## Proteins of the rat cerebellar molecular layer sampled by on-tissue micro-digestion (rows 1–223 of 5135)

A rat brain section was first imaged by MALDI mass spectrometry, and its lipid and protein signals were grouped into spatial clusters. Trypsin was then printed as tiny droplets onto one of these clusters, the molecular layer of the cerebellum, and the peptides were lifted off the surface by liquid micro-junction extraction for LC-MS/MS. The molecular layer holds Purkinje cell dendrites, granule cell parallel fibres and their synapses, and scattered interneurons.

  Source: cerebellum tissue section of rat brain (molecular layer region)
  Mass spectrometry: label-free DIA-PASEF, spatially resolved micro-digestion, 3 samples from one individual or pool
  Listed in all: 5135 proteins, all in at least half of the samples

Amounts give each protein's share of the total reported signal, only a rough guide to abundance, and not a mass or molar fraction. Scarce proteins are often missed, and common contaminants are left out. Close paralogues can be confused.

| Gene | Protein name | Share (ppm) |
| --- | --- | --- |
| H1-4 | Histone H1.4 | 20000 |
| Hbb-b1 |  | 18000 |
| Hba-a1 | Hemoglobin alpha, adult chain 3 | 14000 |
| Gapdh | Glyceraldehyde-3-phosphate dehydrogenase | 14000 |
| Atp5f1a | ATP synthase F(1) complex subunit alpha, mitochondrial | 12000 |
| Atp1a3 | Sodium/potassium-transporting ATPase subunit alpha-3 | 11000 |
| Hbb | Hemoglobin subunit beta-1 | 10000 |
| Ckb | Creatine kinase B-type | 9600 |
| Atp1a1 | Sodium/potassium-transporting ATPase subunit alpha-1 | 9600 |
| Tubb5 | Tubulin beta-5 chain | 9400 |
| Tuba8 | Tubulin alpha-8 chain | 9300 |
| Gnao1 | Guanine nucleotide-binding protein G(o) subunit alpha | 8800 |
| Mbp | Myelin basic protein | 8700 |
| Mdh1 | Malate dehydrogenase, cytoplasmic | 8300 |
| Atp5f1b | ATP synthase F(1) complex catalytic subunit beta, mitochondrial | 8200 |
| Ywhae | 14-3-3 protein epsilon | 7900 |
| ENSRNOG00000070725 | Tubulin alpha chain | 7400 |
| Actb/Actg1 | Actin, cytoplasmic 1 | 7300 |
| Pkm | Pyruvate kinase PKM | 7200 |
| Stxbp1 | Syntaxin-binding protein 1 | 7000 |
| Ldhb | L-lactate dehydrogenase B chain | 6300 |
| Hsp90ab1 | Heat shock protein HSP 90-beta | 6200 |
| Tubb4b | Tubulin beta-4B chain | 6100 |
| H2bc1 | Histone H2B type 1-A | 6100 |
| Aco2 | Aconitate hydratase, mitochondrial | 6100 |
| Eef1a2 | Elongation factor 1-alpha 2 | 6000 |
| Tuba4a | Tubulin alpha-4A chain | 5900 |
| Ywhaz | 14-3-3 protein zeta/delta | 5900 |
| Hint1 | Adenosine 5'-monophosphoramidase HINT1 | 5500 |
| Nefl | Neurofilament light polypeptide | 5300 |
| Cox4i1 | Cytochrome c oxidase subunit 4 isoform 1, mitochondrial | 5100 |
| Cs | Citrate synthase, mitochondrial | 5000 |
| Sncb | Beta-synuclein | 4900 |
| Camk2b | Calcium/calmodulin-dependent protein kinase type II subunit beta | 4900 |
| Gfap | Glial fibrillary acidic protein | 4600 |
| Ndrg2 | Protein NDRG2 | 4600 |
| Pcp4 | Calmodulin regulator protein PCP4 | 4400 |
| Hbb |  | 4300 |
| Sh3gl2 | Endophilin-A1 | 4300 |
| Stx1b | Syntaxin-1B | 4300 |
| Tubb2a | Tubulin beta-2A chain | 4100 |
| Pebp1 | Phosphatidylethanolamine-binding protein 1 | 4000 |
| Cplx1 | Complexin-1 | 3900 |
| Hspa8 | Heat shock cognate 71 kDa protein | 3800 |
| Dnm1 | Dynamin-1 | 3800 |
| Mdh2 | Malate dehydrogenase, mitochondrial | 3700 |
| Syn1 | Synapsin-1 | 3700 |
| Pcp2 | Purkinje cell protein 2 | 3400 |
| Pygb | Glycogen phosphorylase, brain form | 3400 |
| Atp2b2 | Plasma membrane calcium-transporting ATPase 2 | 3400 |
| Tubb3 | Tubulin beta-3 chain | 3300 |
| Got2 | Aspartate aminotransferase, mitochondrial | 3200 |
| Aldoa | Fructose-bisphosphate aldolase A | 3100 |
| Ina | Alpha-internexin | 3100 |
| Cltc | Clathrin heavy chain 1 | 3100 |
| Cox5a | Cytochrome c oxidase subunit 5A, mitochondrial | 2900 |
| Tuba1a | Tubulin alpha-1A chain | 2900 |
| Ywhag | 14-3-3 protein gamma | 2800 |
| Calb1 | Calbindin | 2700 |
| Map1b | Microtubule-associated protein 1B | 2700 |
| Slc25a4 | ADP/ATP translocase 1 | 2700 |
| H1-5 | Histone H1.5 | 2600 |
| Tmpo |  | 2600 |
| Syn2 | Synapsin-2 | 2600 |
| H2ac25 | Histone H2A type 3 | 2600 |
| Tubb4a | Tubulin beta chain | 2600 |
| Got1 | Aspartate aminotransferase, cytoplasmic | 2500 |
| Atp1a2 | Sodium/potassium-transporting ATPase subunit alpha-2 | 2500 |
| Atp1b1 | Sodium/potassium-transporting ATPase subunit beta-1 | 2500 |
| Dpysl2 | Dihydropyrimidinase-related protein 2 | 2500 |
| Uqcrc2 | Cytochrome b-c1 complex subunit 2, mitochondrial | 2500 |
| Pdha1 | Pyruvate dehydrogenase E1 component subunit alpha, somatic form, mitochondrial | 2500 |
| Gdi1 | Rab GDP dissociation inhibitor alpha | 2500 |
| Park7 | Parkinson disease protein 7 homolog | 2400 |
| Aldoc | Fructose-bisphosphate aldolase C | 2400 |
| Pgk1 | Phosphoglycerate kinase 1 | 2300 |
| Prdx2 | Peroxiredoxin-2 | 2300 |
| Auh | Methylglutaconyl-CoA hydratase, mitochondrial | 2300 |
| Dpysl4 | Dihydropyrimidinase-related protein 4 | 2300 |
| Hsp90aa1 | Heat shock protein HSP 90-alpha | 2300 |
| Hspe1 | 10 kDa heat shock protein, mitochondrial | 2200 |
| Sptbn1 | Spectrin beta chain | 2200 |
| Uqcrfs1 | Cytochrome b-c1 complex subunit Rieske, mitochondrial | 2100 |
| Vdac2 | Non-selective voltage-gated ion channel VDAC2 | 2100 |
| Dbi | Acyl-CoA-binding protein | 2100 |
| Sptan1 | Spectrin alpha chain, non-erythrocytic 1 | 2100 |
| Hspd1 | 60 kDa heat shock protein, mitochondrial | 2100 |
| Cfl1 | Cofilin-1 | 2100 |
| Nsf | Vesicle-fusing ATPase | 2100 |
| Prdx5 | Peroxiredoxin-5, mitochondrial | 2100 |
| Slc1a3 | Excitatory amino acid transporter 1 | 2000 |
| Vdac3 | Non-selective voltage-gated ion channel VDAC3 | 2000 |
| Atp6v0d1 | V-type proton ATPase subunit | 2000 |
| Ppp3ca | Protein phosphatase 3 catalytic subunit alpha | 2000 |
| Ca8 | Carbonic anhydrase-related protein | 2000 |
| Atp5f1d | ATP synthase F(1) complex subunit delta, mitochondrial | 2000 |
| COX2 |  | 2000 |
| Crmp1 | Dihydropyrimidinase-related protein 1 | 1900 |
| Atp5pb | ATP synthase peripheral stalk subunit b, mitochondrial | 1900 |
| Idh3a | Isocitrate dehydrogenase [NAD] subunit alpha, mitochondrial | 1900 |
| Vdac1 | Non-selective voltage-gated ion channel VDAC1 | 1900 |
| Hnrnpa2b1 | Heterogeneous nuclear ribonucleoproteins A2/B1 | 1900 |
| Mapt | Microtubule-associated protein tau | 1900 |
| Ywhah | 14-3-3 protein eta | 1900 |
| Gstm1 | Glutathione S-transferase Mu 1 | 1900 |
| Atp6v1b2 | V-type proton ATPase subunit B, brain isoform | 1900 |
| Cyc1 | Cytochrome c1, heme protein, mitochondrial | 1900 |
| Ndufv2 | NADH dehydrogenase [ubiquinone] flavoprotein 2, mitochondrial | 1800 |
| Atp1b2 | Sodium/potassium-transporting ATPase subunit beta-2 | 1700 |
| H3-3b | Histone H3.3 | 1700 |
| Ckmt1 | Creatine kinase U-type, mitochondrial | 1700 |
| Pdhb | Pyruvate dehydrogenase E1 component subunit beta, mitochondrial | 1700 |
| Syp | Synaptophysin | 1700 |
| Cnp | 2',3'-cyclic-nucleotide 3'-phosphodiesterase | 1700 |
| Glul | Glutamine synthetase | 1600 |
| Ahcyl1 | S-adenosylhomocysteine hydrolase-like protein 1 | 1600 |
| Atp5po | ATP synthase peripheral stalk subunit OSCP, mitochondrial | 1600 |
| Nme1 | Nucleoside diphosphate kinase A | 1600 |
| Ndufa4 | Cytochrome c oxidase subunit NDUFA4 | 1600 |
| Atp6v1h | V-type proton ATPase subunit H | 1500 |
| Abat | 4-aminobutyrate aminotransferase, mitochondrial | 1500 |
| Hk1 | Hexokinase-1 | 1500 |
| Srsf3 | Serine and arginine rich splicing factor 3 | 1500 |
| Vsnl1 | Visinin-like protein 1 | 1500 |
| Syngr1 | Synaptogyrin-1 | 1500 |
| Tagln3 | Transgelin-3 | 1500 |
| Vim | Vimentin | 1500 |
| Hbb-b1 | Beta-glo | 1500 |
| Gnb1 | Guanine nucleotide-binding protein G(I)/G(S)/G(T) subunit beta-1 | 1500 |
| Ap2m1 | AP-2 complex subunit mu | 1400 |
| Atp5f1c | ATP synthase F(1) complex subunit gamma, mitochondrial | 1400 |
| Ak1 | Adenylate kinase isoenzyme 1 | 1400 |
| Prdx4 | Peroxiredoxin-4 | 1400 |
| Phb1 | Prohibitin 1 | 1400 |
| H1-0 | Histone H1.0 | 1400 |
| Capza2 | F-actin-capping protein subunit alpha-2 | 1400 |
| Slc4a4 | Electrogenic sodium bicarbonate cotransporter 1 | 1400 |
| Nefm | Neurofilament medium polypeptide | 1400 |
| Sh3pxd2a | SH3 and PX domain-containing protein 2A | 1300 |
| Prdx6 | Peroxiredoxin-6 | 1300 |
| Atp6v1a | V-type proton ATPase catalytic subunit A | 1300 |
| Ppp2r1a | Protein phosphatase 2 (Formerly 2A), regulatory subunit A (PR 65), alpha isoform, isoform CRA_a | 1300 |
| Eef1g | Elongation factor 1-gamma | 1300 |
| Cox5b | Cytochrome c oxidase subunit 5B, mitochondrial | 1300 |
| Arpc4 | Actin-related protein 2/3 complex subunit 4 | 1200 |
| Atp6v0a1 | V-type proton ATPase 116 kDa subunit a 1 | 1200 |
| Uqcrc1 | Cytochrome b-c1 complex subunit 1, mitochondrial | 1200 |
| Syt2 | Synaptotagmin-2 | 1200 |
| Nefh | Neurofilament heavy polypeptide | 1200 |
| Atp6v1e1 | V-type proton ATPase subunit E 1 | 1200 |
| Cycs | Cytochrome c, somatic | 1200 |
| Gnaq | Guanine nucleotide-binding protein G(q) subunit alpha | 1200 |
| Septin8 | Septin-8 | 1200 |
| Atp5me | ATP synthase F(0) complex subunit e, mitochondrial | 1200 |
| Ndufs3 | NADH dehydrogenase [ubiquinone] iron-sulfur protein 3, mitochondrial | 1200 |
| Pfn1 | Profilin-1 | 1200 |
| Tppp | Tubulin polymerization-promoting protein | 1200 |
| Tufm | Elongation factor Tu, mitochondrial | 1200 |
| Ddx5 | Probable ATP-dependent RNA helicase DDX5 | 1100 |
| Itpr1 | Inositol 1,4,5-trisphosphate-gated calcium channel ITPR1 | 1100 |
| Ldha | L-lactate dehydrogenase A chain | 1100 |
| Gstm5 | Glutathione S-transferase Mu 5 | 1100 |
| Ndufs1 | NADH-ubiquinone oxidoreductase 75 kDa subunit, mitochondrial | 1100 |
| Map6 | Microtubule-associated protein 6 | 1100 |
| Map2 | Microtubule-associated protein 2 | 1100 |
| Map1a | Microtubule-associated protein 1A | 1100 |
| Bin1 | Myc box-dependent-interacting protein 1 | 1100 |
| Vcp | Transitional endoplasmic reticulum ATPase | 1100 |
| Apoe | Apolipoprotein E | 1100 |
| Pdia3 | Protein disulfide-isomerase A3 | 1100 |
| Pacsin1 | Protein kinase C and casein kinase substrate in neurons protein 1 | 1100 |
| Hspa4l | Heat shock 70 kDa protein 4L | 1100 |
| Add1 | Alpha-adducin | 1100 |
| Glud1 | Glutamate dehydrogenase 1, mitochondrial | 1100 |
| Pvalb | Parvalbumin alpha | 1100 |
| Pfkm | ATP-dependent 6-phosphofructokinase, muscle type | 1100 |
| Acot7 | Cytosolic acyl coenzyme A thioester hydrolase | 1100 |
| Slc25a5 | ADP/ATP translocase 2 | 1000 |
| Amph | Amphiphysin | 1000 |
| Gpm6a | Neuronal membrane glycoprotein M6-a | 1000 |
| Uqcrb | Cytochrome b-c1 complex subunit 7 | 1000 |
| Phgdh | D-3-phosphoglycerate dehydrogenase | 1000 |
| Tpi1 | Triosephosphate isomerase | 1000 |
| Gnai2 | Guanine nucleotide-binding protein G(i) subunit alpha-2 | 1000 |
| Rida | 2-iminobutanoate/2-iminopropanoate deaminase | 1000 |
| Ncam1 | Neural cell adhesion molecule 1 | 1000 |
| Csrp1 | Cysteine and glycine-rich protein 1 | 1000 |
| Uba1 | Ubiquitin-like modifier-activating enzyme 1 | 1000 |
| Hspa5 | Endoplasmic reticulum chaperone BiP | 990 |
| Qdpr | Dihydropteridine reductase | 990 |
| Hnrnpk | Heterogeneous nuclear ribonucleoprotein K | 990 |
| Ak4 | Adenylate kinase 4, mitochondrial | 990 |
| Ndufb11 | NADH dehydrogenase [ubiquinone] 1 beta subcomplex subunit 11, mitochondrial | 990 |
| Hnrnpa3 | Heterogeneous nuclear ribonucleoprotein A3 | 980 |
| Phb2 | Prohibitin-2 | 980 |
| Ube2n | Ubiquitin-conjugating enzyme E2 N | 970 |
| Atp2b3 | Plasma membrane calcium-transporting ATPase 3 | 970 |
| Snap25 | Synaptosomal-associated protein 25 | 970 |
| Ank2 |  | 960 |
| Ndufa13 | NADH dehydrogenase [ubiquinone] 1 alpha subcomplex subunit 13 | 950 |
| Ywhaq | 14-3-3 protein theta | 950 |
| Atp2a2 | Sarcoplasmic/endoplasmic reticulum calcium ATPase 2 | 940 |
| Rab10 | Ras-related protein Rab-10 | 940 |
| Cox6c2 | Cytochrome c oxidase subunit 6C-2 | 940 |
| Fh | Fumarate hydratase, mitochondrial | 930 |
| Hsp90b1 | Endoplasmin | 930 |
| Atp5mf | ATP synthase F(0) complex subunit f, mitochondrial | 930 |
| Alb | Albumin | 930 |
| Hnrnpu | Heterogeneous nuclear ribonucleoprotein U | 920 |
| Vamp2 | Vesicle-associated membrane protein 2 | 920 |
| Rplp2 | Large ribosomal subunit protein P2 | 920 |
| Septin7 | Septin-7 | 910 |
| H4c2 | Histone H4 | 890 |
| Immt | MICOS complex subunit Mic60 | 890 |
| Sod2 | Superoxide dismutase [Mn], mitochondrial | 890 |
| Macroh2a1 | Core histone macro-H2A.1 | 890 |
| Pc | Pyruvate carboxylase, mitochondrial | 880 |
| Rps8 | Small ribosomal subunit protein eS8 | 880 |
| Ptms | Parathymosin | 880 |
| Lasp1 | LIM and SH3 domain protein 1 | 870 |
| Anp32a | Acidic leucine-rich nuclear phosphoprotein 32 family member A | 870 |
| Wdr1 | WD repeat-containing protein 1 | 870 |
| Erp29 | Endoplasmic reticulum resident protein 29 | 870 |

Purkinje cell proteins such as Pcp2, Pcp4 and the calcium pump Atp2b2 sit near the top, next to synaptic vesicle machinery (syntaxin-1B, complexin-1, synapsin-1, endophilin-A1) that fits the dense parallel fibre synapses of this layer. Hemoglobin chains rank among the most abundant entries because the section includes blood in its vessels. Histone H1.4 leads the list and myelin basic protein ranks above the Purkinje markers, which suggests that the sampled spots also picked up the neighbouring granular layer or white matter. Values are each protein's share of total intensity, not amounts. The three replicates are technical repeats from one section of a single animal.